## ATP5F1A – ATP synthase subunit alpha, Canis lupus

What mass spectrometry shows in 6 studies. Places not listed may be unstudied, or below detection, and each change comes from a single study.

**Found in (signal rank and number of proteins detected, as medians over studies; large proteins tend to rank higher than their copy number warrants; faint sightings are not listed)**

mammary tumor	no. 37 of 2000 (1 study)
endothelial colony-forming cells	no. 78 of 7200 (1 study)
SI-6 cells (Canis lupus familiaris with Influenza A virus)	no. 38 of 1300 (1 study)
MDCK cells (Canis lupus familiaris with Influenza A virus)	no. 41 of 1300 (1 study)
mammary gland stroma	no. 39 of 160 (1 study)

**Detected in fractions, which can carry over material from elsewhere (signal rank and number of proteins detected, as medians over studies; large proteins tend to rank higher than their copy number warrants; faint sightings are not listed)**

jejunum, mucus	no. 16 of 3500 (1 study)
duodenum, mucus	no. 27 of 3300 (1 study)
cecum, mucus	no. 31 of 2700 (1 study)
ileum, mucus	no. 36 of 3100 (1 study)
proximal colon, mucus	no. 39 of 3200 (1 study)
distal colon, mucus	no. 44 of 3600 (1 study)

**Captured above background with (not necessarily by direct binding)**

anti-GFP pull-downs from MDCK-C7 cells expressing tagged human claudins or GFP; claudin 10b pull-down vs GFP alone: 3.9x (n=4)
anti-GFP pull-downs from MDCK-C7 cells expressing tagged human claudins or GFP; claudin 12 pull-down vs GFP alone: 2.6x (n=4)